== PYCR1 (Pyrroline-5-carboxylate reductase), Chlorocebus sabaeus [A0A0D9S4P7] ==

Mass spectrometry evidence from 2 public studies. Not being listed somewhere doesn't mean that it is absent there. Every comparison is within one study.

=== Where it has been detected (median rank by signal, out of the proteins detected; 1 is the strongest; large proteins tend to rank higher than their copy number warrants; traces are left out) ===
* Vero E6 cells (Chlorocebus sabaeus with Severe acute respiratory syndrome coronavirus 2)	#2900 of 6100 (1 study)
* Vero E6 cells	#3300 of 6100 (1 study)
* COS-7 cells	#5000 of 7900 (1 study)